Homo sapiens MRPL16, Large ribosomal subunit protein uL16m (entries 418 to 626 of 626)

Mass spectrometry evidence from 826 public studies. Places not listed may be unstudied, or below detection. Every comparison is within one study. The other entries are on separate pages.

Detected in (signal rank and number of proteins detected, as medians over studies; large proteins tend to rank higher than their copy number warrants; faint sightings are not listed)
• TEX cells  rank 3700 of 6800 (1 study)
• esophagus  rank 3400 of 5800 (3 studies, 1600 to 3700)
• ovarian carcinoma  rank 3000 of 4400 (1 study)
• pericytes (Homo sapiens with Human immunodeficiency virus 1 with Severe acute respiratory syndrome coronavirus 2)  rank 3600 of 6500 (1 study)
• pancreas  rank 3600 of 6200 (1 study)
• HFFF-TERT fibroblasts  rank 3800 of 6900 (2 studies, 3600 to 3900)
• pancreatic stroma  rank 3300 of 5300 (1 study)
• AMO-1 cells  rank 3300 of 5300 (1 study)
• foreskin fibroblasts  rank 3200 of 5100 (2 studies, 2000 to 4400)
• Kasumi-1 cells  rank 3300 of 5200 (2 studies, 2600 to 4000)
• pancreatic islets  rank 3800 of 6900 (1 study)
• kidney tubules  rank 3200 of 5000 (1 study)
• kidney cortex  rank 3600 of 6200 (1 study)
• GP2d cells  rank 3600 of 6200 (1 study)
• lung tumor  rank 3800 of 6800 (2 studies, 2600 to 4900)
• K029A cells  rank 3700 of 6600 (1 study)
• B cells  rank 3200 of 4900 (2 studies, 1900 to 4500)
• SIG-M5 cells  rank 3500 of 5800 (1 study)
• H9 embryonic stem cells  rank 3100 of 4600 (1 study)
• bronchial epithelial cells (Homo sapiens with Severe acute respiratory syndrome coronavirus 2)  rank 3400 of 5400 (1 study)
• A549-hACE2 cells  rank 3800 of 6700 (1 study)
• U-937 cells  rank 3500 of 5800 (5 studies, 1000 to 4200)
• GAMG cells  rank 3900 of 7000 (2 studies, 3200 to 4500)
• induced neurons  rank 4100 of 7600 (3 studies, 2600 to 4100)
• ARPE-19 cells  rank 3800 of 6600 (2 studies, 2700 to 4900)
• A549-hACE2 cells (Homo sapiens with Severe acute respiratory syndrome coronavirus 2)  rank 3800 of 6700 (1 study)
• SKM-1 cells  rank 3600 of 6000 (1 study)
• RS4;11 cells  rank 3600 of 5800 (1 study)
• Merkel cell carcinoma xenograft tumor (Homo sapiens with Mus musculus)  rank 4900 of 11000 (1 study)
• organotypic epidermis  rank 3900 of 6700 (1 study)
• BT-474 cells  rank 3700 of 6100 (3 studies, 2300 to 3900)
• iPSC-derived neuronal cells  rank 4100 of 7600 (1 study)
• EOL-1 cells  rank 3600 of 5900 (1 study)
• naive T cells  rank 3500 of 5400 (1 study)
• intestinal epithelial cell monolayers  rank 3500 of 5500 (1 study)
• synovial membrane  rank 4000 of 7000 (1 study)
• DU145 cells  rank 3800 of 6200 (2 studies, 3700 to 3900)
• CD4+CCR6+ T cells  rank 3400 of 5000 (1 study)
• cerebral cortex  rank 3800 of 6200 (2 studies)
• colon goblet cells  rank 4000 of 6800 (1 study)
• RCC4 cells  rank 3900 of 6300 (1 study)
• iPSC-derived astrocytes (Homo sapiens with JC polyomavirus)  rank 4200 of 7600 (1 study)
• ovarian clear cell carcinoma cells  rank 3800 of 6100 (1 study)
• bronchial epithelial cells (Homo sapiens with Severe acute respiratory syndrome-related coronavirus)  rank 3600 of 5400 (1 study)
• fibroblasts (Homo sapiens with human cytomegalovirus)  rank 4000 of 6600 (1 study)
• colon mucosa  rank 3400 of 4900 (1 study)
• Mono-Mac-6 cells  rank 3800 of 6000 (1 study)
• liver sinusoidal endothelial cells  rank 4100 of 6800 (1 study)
• hepatic stellate cells  rank 3900 of 6400 (1 study)
• UT-7 cells  rank 3800 of 5900 (1 study)
• gingival fibroblasts (Homo sapiens with Human alphaherpesvirus 1)  rank 3500 of 5200 (1 study)
• iPSC-derived neural cells  rank 4500 of 8300 (1 study)
• Panc 10.05 cells  rank 3700 of 5500 (1 study)
• fibroblasts (Homo sapiens with Murine respirovirus)  rank 4300 of 7300 (1 study)
• liver  rank 3800 of 5700 (8 studies, middle half 2700 to 4200)
• hippocampal graft (Homo sapiens with Mus musculus)  rank 4400 of 7600 (1 study)
• SK-BR-3 cells  rank 3800 of 5600 (3 studies, 2200 to 3800)
• DKFZ-BT66 cells  rank 3800 of 5700 (1 study)
• midbrain organoids  rank 4000 of 6300 (1 study)
• kidney tubular epithelial cells  rank 4900 of 9200 (1 study)
• choroid plexus organoids  rank 4100 of 6300 (1 study)
• DKFZ-BT40 cells  rank 3900 of 5600 (1 study)
• exocrine pancreas parenchyma  rank 4000 of 5900 (1 study)
• PL-21 cells  rank 3900 of 5700 (1 study)
• memory T cells  rank 3900 of 5500 (1 study)
• U1 cells (Homo sapiens with Human immunodeficiency virus 1)  rank 4200 of 6400 (1 study)
• retinal pigment epithelium  rank 4500 of 7100 (1 study)
• breast  rank 4100 of 5900 (1 study)
• MRC-5 cells (Homo sapiens with Simian adenovirus Y25 with Severe acute respiratory syndrome coronavirus 2)  rank 4100 of 5900 (1 study)
• pancreatic tumor  rank 4900 of 8200 (2 studies, 4800 to 5000)
• embryoid bodies  rank 4600 of 7200 (1 study)
• urothelial cells (Homo sapiens with BK polyomavirus)  rank 4700 of 7500 (1 study)
• urothelial cells  rank 4700 of 7500 (1 study)
• transplanted colon organoids  rank 4500 of 6700 (1 study)
• cultured breast cell line  rank 4600 of 6900 (1 study)
• Ewing sarcoma cells  rank 4700 of 7300 (1 study)
• lentoid bodies  rank 5200 of 8700 (1 study)
• NALM-6 cells  rank 5000 of 8100 (1 study)
• LM2 cells  rank 4800 of 7400 (1 study)
• exocrine pancreas  rank 4600 of 6700 (1 study)
• articular chondrocytes  rank 4800 of 7200 (1 study)
• renal proximal tubular epithelial cells  rank 5100 of 7500 (1 study)
• renal proximal tubular epithelial cells (Homo sapiens with BK polyomavirus)  rank 5100 of 7500 (1 study)
• head and neck squamous cell carcinoma tumor  rank 6100 of 9200 (1 study)
• prefrontal cortex  rank 6000 of 8500 (1 study)

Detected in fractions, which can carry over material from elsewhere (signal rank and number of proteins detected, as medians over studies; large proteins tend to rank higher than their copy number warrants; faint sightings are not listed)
• HEK293T cells, mitoribosomes  rank 50 of 580 (1 study)
• mammary epithelial cells, ribosomes  rank 120 of 880 (1 study)
• K562 cells, mitochondria  rank 350 of 3100 (1 study)
• HEK293 cells, polysome fractions 9-10  rank 350 of 2900 (1 study)
• HEK293T cells, mitochondria  rank 370 of 2800 (3 studies, 250 to 580)
• iPSC-derived cardiac fibroblast matrix, decellularized extracellular matrix  rank 550 of 5700 (1 study)
• HCT116 cells, mitochondria  rank 350 of 1900 (2 studies, 200 to 490)
• U2OS cells, mitochondria-enriched membranes  rank 560 of 3900 (1 study)
• K562 cells, mitochondria soluble fraction  rank 460 of 2200 (1 study)
• RPMI 8226 cells, cell surface  rank 620 of 3400 (1 study)
• HEK293 cells, mitochondria  rank 610 of 3100 (6 studies, 330 to 1200)
• HAP1 cells, mitochondria  rank 590 of 2700 (1 study)
• IMR-90 cells, insoluble fraction  rank 990 of 7300 (1 study)
• umbilical vein endothelial cells, mitochondria (Homo sapiens with Acinetobacter baumannii)  rank 590 of 2600 (1 study)
• HEK293 cells, polysome fractions 11-20  rank 570 of 2300 (1 study)
• AMO-1 cells, cell surface  rank 640 of 2600 (1 study)
• fibroblasts, mitochondria-enriched membranes  rank 740 of 3100 (1 study)
• pancreatic cancer cell lines, cell surface  rank 900 of 3600 (1 study)
• HEK293F cells, microsomes  rank 910 of 3500 (1 study)
• IMR-90 cells, soluble fraction  rank 1300 of 7100 (1 study)
• MM.1S cells, cell surface  rank 860 of 2900 (1 study)
• induced pluripotent stem cells, mitochondria-enriched membranes  rank 950 of 3300 (1 study)
• engineered vascular tissue, ECM-enriched extract (guanidine)  rank 1800 of 7800 (1 study)

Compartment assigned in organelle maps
• mitochondrion  U2OS cells, Flp-In 293 cells, MRC-5 cells, HFFF2 cells, fibroblasts, liver, HEK293 cells, SGBS adipocytes, THP-1 cells, iNeurons, CFBE41o- cells, A549 cells

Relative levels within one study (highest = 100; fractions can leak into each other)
• KOPN-8 cells cell surface 100, BEL-1 cells cell surface 95, TOM-1 cells cell surface 89, EBV B lymphoblastoid cells cell surface 67, down to REH cells cell surface 37
• SD-1 cells 100, HL-60 cells 94, KG-1a cells 83, ML-2 cells 68, down to Kasumi-1 cells 35
• TT cells 100, SU.86.86 cells 78, KYSE-270 cells 74, COR-L24 cells 30
• fractions of trophectoderm stem cells: nanovesicles 100, whole 39
• MIA PaCa-2 cells 100, AsPC-1 cells 85, SW1990 cells 56, PANC-1 cells 48, down to HPAC cells 18
• HepG2 cells 100, HuH-1 cells 88, Huh-6 cells 71, HLE cells 68, down to PH5CH-LTm cells 33
• fractions of HEK293T cells: SEC61b-positive ER membrane vesicles 100, whole 36, microsomes 24
• fractions of MDA-MB-231 cells: motile vesicles 100, blebbisomes 47, large extracellular vesicles 19, small extracellular vesicles 2

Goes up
• 22Rv1 prostate cancer cells vs benign RWPE-1 cells, both in MEM [human 22Rv1 prostate cancer cells vs human RWPE-1 benign prostate epithelial cells]: 1.9x (n=3)
• thalidomide-degrader-resistant vs parental [human A1847 ovarian cancer cells]: 1.7x (n=4)
• adipogenic differentiation (14 days) vs undifferentiated [human bone marrow-derived mesenchymal stromal cells expanded in culture]: 2.8x (n=5)
• cortical organoids (BrainPhys medium) vs undifferentiated iPSCs [10-week cortical organoids differentiated from human induced pluripotent stem cells vs human induced pluripotent stem cells (UCLiOO017-A-1 line)]: 1.6x (n=3)
• rosiglitazone vs solvent control [adipocytes differentiated in culture from stromal vascular fraction cells of human subcutaneous adipose tissue]: 2.4x (n=7)
• BRG1 knockout after 8 months vs early time point [human HCT116 colorectal cancer cells]: 1.7x (n=2)
• narciclasine (24 h) vs DMSO [human HMC3 microglial cells]: 1.6x (n=3)
• iPSC 201B7 vs parental dermal fibroblasts [human induced pluripotent stem cells 201B7 vs human dermal fibroblasts HDF1388 in culture]: 2.7x (n=3)
• day 60 vs day 5 of maturation, wild type [human iPSC-derived cardiomyocytes]: 2.8x (n=3)
• day 17 of differentiation vs day 0 iPSCs [human Ff-I01 iPSCs differentiated into hepatocyte-like cells in 2D culture]: 1.6x (n=2)
• imatinib-resistant ImR vs parental K562, both drug-free [human K562 chronic myeloid leukemia cells and their imatinib-resistant derivative ImR]: 1.5x (n=4)
• 50 µM forskolin (24 h) vs ethanol solvent control [human KGN granulosa tumor cells]: quantified only in forskolin (n=3)
• hepatocellular carcinoma tumor vs adjacent non-tumor tissue [liver tissue from patients with hepatocellular carcinoma]: 2.6x (n=124)
• hepatocellular carcinoma tumor vs adjacent non-tumorous liver [immune cell-depleted cell pellets (tumor, hepatocyte and stromal cells) from liver tissue of patients with hepatocellular carcinoma]: 2.3x (n=29)
• LNCaP prostate cancer cells vs benign RWPE-1 cells, both in MEM [human LNCaP prostate cancer cells vs human RWPE-1 benign prostate epithelial cells]: 1.9x (n=3)
• day 59 duct-like organoids vs day 13 pancreatic progenitors [pancreatic cells differentiated in vitro from human embryonic stem cell line HUES8]: 1.3x (n=3)
• 500 nM brequinar (7 days) vs DMSO [human PaTu-8902 pancreatic cancer cells]: 1.3x (n=3)
• long-term endurance training vs untrained, in women [vastus lateralis skeletal muscle of adult women]: 1.3x (n=8)
• MVA infection with cytosine arabinoside (12 h) vs mock-infected (12 h) [PMA-differentiated human THP-1 macrophages]: 1.3x (n=2)
• TA shRNA knockdown vs no knockdown, both with doxycycline for 9 days [human WaGa Merkel cell carcinoma cells]: 1.8x (n=3)

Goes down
• PeS-9 (4 µM, 48 h) vs DMSO vehicle [human 22Rv1 prostate cancer cells]: 1.8x (n=3)
• RTCB knockout vs non-targeting control, both pre-treated with interferon alpha [human A549 lung adenocarcinoma cells pre-treated with interferon alpha]: 1.9x (n=4)
• LPS (24 h) vs untreated [differentiated polarized monolayers of human ARPE-19 cells]: 3.5x (n=3)
• osteogenic induction for 14 days vs growth medium (day 0), mock control cells [human ASC/TERT1 adipose-derived mesenchymal stem cells carrying an empty vector]: 1.7x (n=3)
• 24 h after induction vs uninduced, both DMSO vehicle [chromatin fraction of human BLaER1 cells]: 1.6x (n=3)
• IMT1 (24 h) vs untreated [cultured human cancer cells]: 5.1x (n=5)
• IMT1 (48 h) vs untreated [cultured human cancer cells]: 2.7x (n=5)
• IMT1 (96 h) vs untreated [cultured human cancer cells]: 3x (n=5)
• GC7 vs untreated [human DU145 prostate cancer cells]: quantified only in DU145 control (n=3)
• 20 µM berberine vs DMSO control [human HCT116 colon cancer cells]: quantified only in control (n=3, technical repeats)
• 40 µM berberine vs DMSO control [human HCT116 colon cancer cells]: 3x (n=3, technical repeats)
• Orf9b expression vs mock, in TOM70 knockdown cells [human HEK293 cells grown on glucose medium]: quantified only in TOM70 KD mock (n=4)
• HA-tagged Orf9b expression vs mock, in TOM70 knockdown cells [human HEK293 cells grown on galactose medium]: 1.6x (n=4)
• GTPBP8 knockout vs wild type [mitochondria isolated from human HEK293 cells]: 2.7x (n=3)
• MFN2 knockout vs wild type [human HEK293 cells]: 1.7x (n=5)
• COX6B1 knockout vs wild type [human HEK293 cells]: 2.2x (n=3)
• ATP5F1B knockout vs wild type [human HEK293 cells]: 2.4x (n=3)
• doxycycline-induced SPG7 E409Q vs uninduced (DMSO) [human HEK cells with inducible His-tagged SPG7]: 3.1x (n=5)
• chronic heat stress 39 °C for 4 days vs 37 °C, Hsp90α knockout [human HEK293T cells]: 1.8x (n=3)
• chronic heat stress 39 °C for 4 days vs 37 °C, Hsp90β knockout [human HEK293T cells]: 1.5x (n=3)
• day 11 vs day 7 of culture [human hematopoietic stem cells cultured ex vivo]: quantified only in Day 7 (n=4)
• HNF4A DNA-binding domain deletion vs wild type, at day 16 [immature hepatocytes (day 16 of differentiation) derived from human embryonic stem cells]: 1.9x (n=4)
• simvastatin (25 µM, 48 h) vs vehicle control [human HepG2 cells]: 2.1x (n=3, technical repeats)
• elesclomol with CuCl2 vs vehicle (DMSO) [human HT-1080 fibrosarcoma cells]: 1.4x (n=3)
• day 7 vs day 0 of differentiation [human imBMEP-A immortalized bone marrow erythroid progenitor cells]: 2.3x (n=8)
• hydrogen peroxide (2 h, lysed 24 h later) vs untreated [proliferative early-passage human IMR90 lung fibroblasts]: 1.9x (n=3)
• Ngn2-induced neurons (18 days) vs hiPSCs [human hiPSC-derived Ngn2-induced neurons vs human hiPSCs]: 1.7x (n=2)
• day 1 vs day 0 of neuronal differentiation [H9 human embryonic stem cells differentiating into induced neurons by NGN2 induction]: 1.7x (n=2)
• day 2 vs day 0 of neuronal differentiation [H9 human embryonic stem cells differentiating into induced neurons by NGN2 induction]: 1.6x (n=2)
• day 4 vs day 0 of neuronal differentiation [H9 human embryonic stem cells differentiating into induced neurons by NGN2 induction]: 1.6x (n=2)
• day 6 vs day 0 of neuronal differentiation [H9 human embryonic stem cells differentiating into induced neurons by NGN2 induction]: 1.8x (n=2); this study has 3 more such comparisons
• day 28 of neuronal differentiation vs undifferentiated iPSCs [human KOLF2.1J iPSCs differentiated into neurons in culture]: 1.5x (n=5)
• GC7 vs untreated [human LNCaP prostate cancer cells]: 4.8x (n=3)
• CL1-5 cell line vs CL1-0 cell line [membrane proteins from human lung adenocarcinoma cell lines]: 2.2x (n=3)
• FGF2 (24 h) vs control [human MCF-7 breast cancer cells]: 1.6x (n=3)
• co-culture with neural progenitor cells vs spheroids alone [human MCF-7 breast cancer cells FACS-sorted from 3D spheroids]: 1.4x (n=4)
• long-term estrogen-deprived (LTED) vs parental, both serum-starved and unstimulated [human MCF7 breast cancer cells]: 1.5x (n=3)
• TR-57 (150 nM, 48 h) vs DMSO vehicle [human MDA-MB-231 triple-negative breast cancer cells]: 4.3x (n=11)
• 100 nM crenolanib vs DMSO control [human MOLM-14 acute myeloid leukemia cells]: 1.4x (n=3)
• compound T (48 h) vs DMSO [human PC3 cells]: 2.2x (n=3)
• 10 µM TBBPA vs DMSO (8 days) [in vitro differentiated human SGBS adipocytes]: 3.8x (n=4)

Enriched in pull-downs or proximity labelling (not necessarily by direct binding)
• GST-Spike tail (1237-1273) pull-down vs GST alone [glutathione-Sepharose pull-downs from human 293T cell lysate]: quantified only in Full tail (n=3)
• anti-SND1 pull-down vs IgG, uninfected cells [co-immunoprecipitations from human A549-ACE2 cells]: 2.2x (n=2)
• PHB2-BirA*-Flag pull-down vs BirA*-Flag alone [streptavidin pull-downs from human cultured cells expressing BirA*-Flag fusions]: 3.9x (n=3)
• BirA*-GR pull-down vs BirA* alone, both vehicle-treated [BioID streptavidin pull-downs of BirA*-GR from human Flp-In T-REx 293 cells vs streptavidin pull-downs of BirA* control from human Flp-In T-REx 293 cells]: 47x (n=2)
• anti-p62 immunoprecipitation vs IgG control, tetrasomy 5 cells with bafilomycin A1 [immunoprecipitates from human HCT116 colon carcinoma cells]: quantified only in 5/4 p62 BafA1 (n=4)
• AMP-Rlig1 pull-down vs bead control, unstressed cells [pull-downs with recombinant AMP-Rlig1 from lysates of human HEK293 Rlig1-knockout cells vs pull-downs with beads alone from lysates of human HEK293 Rlig1-knockout cells]: 13x (n=3)
• K57A-Rlig1 pull-down vs bead control, unstressed cells [pull-downs with recombinant K57A-Rlig1 from lysates of human HEK293 Rlig1-knockout cells vs pull-downs with beads alone from lysates of human HEK293 Rlig1-knockout cells]: 11x (n=3)
• AMP-Rlig1 pull-down vs bead control, menadione-treated cells [pull-downs with recombinant AMP-Rlig1 from lysates of human HEK293 Rlig1-knockout cells vs pull-downs with beads alone from lysates of human HEK293 Rlig1-knockout cells]: 21x (n=3)
• K57A-Rlig1 pull-down vs bead control, menadione-treated cells [pull-downs with recombinant K57A-Rlig1 from lysates of human HEK293 Rlig1-knockout cells vs pull-downs with beads alone from lysates of human HEK293 Rlig1-knockout cells]: 15x (n=3)
• CPOX-HA pull-down vs mock [anti-HA pull-downs from human HEK293 cells]: 2.1x (n=4)
• NDUFAB1-FLAG pull-down vs wild-type control pull-down [anti-FLAG pull-downs from human HEK293T cells]: 3.5x (n=3)
• GTPBP5::FLAG pull-down vs control HEK293T FLAG pull-down [anti-FLAG pull-downs from mitochondria of human HEK293T Flp-In T-REx cells]: 22x (n=2)
• H1.2 pull-down vs empty beads [Strep-Tactin pull-downs from human HEK293T cell lysate]: 410x (n=3)
• H1.2 pull-down vs beads only [Strep-tag pull-downs from human HEK293T cell lysate with recombinant H1.2 bait vs Strep-tag pull-downs from human HEK293T cell lysate with no bait protein]: 42x (n=3)
• Flag-YTHDC1 pull-down vs empty vector pull-down [anti-FLAG pull-downs from human HEK293T cells]: 5.1x (n=3)
• HA-tagged IGF2BP2 pull-down vs empty-vector control pull-down, mock-infected [anti-HA pull-downs from human Huh7.5 hepatoma cells]: quantified only in IGF2BP2 mock (n=5)
• anti-ER pull-down vs rabbit IgG, both Nutlin-treated [RIME pull-downs from human MCF7 cells]: 6.6x (n=4)
• STAT1-TurboID vs TurboID-GFP, no IFN-α2 [streptavidin pull-downs of biotinylated proteins from human MRC-5/hTERT lung fibroblasts expressing TurboID fusions]: 9.6x (n=3)
• STAT1-TurboID vs TurboID-GFP, both with IFN-α2 for 20 min [streptavidin pull-downs of biotinylated proteins from human MRC-5/hTERT lung fibroblasts expressing TurboID fusions]: 9.1x (n=3)
• STAT2-TurboID vs TurboID-GFP, no IFN-α2 [streptavidin pull-downs of biotinylated proteins from human MRC-5/hTERT lung fibroblasts expressing TurboID fusions]: 5.9x (n=3)
• STAT2-TurboID vs TurboID-GFP, both with IFN-α2 for 20 min [streptavidin pull-downs of biotinylated proteins from human MRC-5/hTERT lung fibroblasts expressing TurboID fusions]: 4.5x (n=3)
• StcE E447D pull-down vs unenriched lysate [StcE E447D mucin pull-downs from human OVCAR-3 ovarian cancer cell lysate vs human OVCAR-3 ovarian cancer cell lysate]: 27x (n=3)
• NS4B BioID vs negative control [BioID proximity-labelled proteins from human T-REx HEK293 cells]: 6.8x (n=4)

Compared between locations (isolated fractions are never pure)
• membrane/organelle fraction vs cytosol, resting cells [Homo sapiens CD4+ T cells]: 5.2x higher (n=3)
• nuclear vs cytoplasmic fraction, mock-infected [Homo sapiens foreskin fibroblasts]: 1.7x lower (n=3)
• nuclear fraction vs cytoplasmic fraction [Homo sapiens HEK293F cells]: 1.9x higher (n=4)
• HepG2 cells vs PH5CH hepatocytes [Homo sapiens]: 1.8x higher (n=3)
• MoVes vs small EVs [extracellular vesicles from human MDA-MB-231 breast cancer cells]: 50x higher (n=3)
• hSYN1::dTomato+ neurons vs SOX2::EGFP+ progenitors at day 90 [Homo sapiens]: 1.4x higher (n=3)

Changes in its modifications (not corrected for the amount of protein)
• K155 acetylation (Q9NX20): HDAC3 knockout with catalytically inactive HDAC3 vs wild type [human HAP1 cells]: 2x higher (n=3)
• S38 phosphorylation (Q9NX20): 10% serum (10 min) vs untreated [human ML-1 cells]: 11x lower (n=4)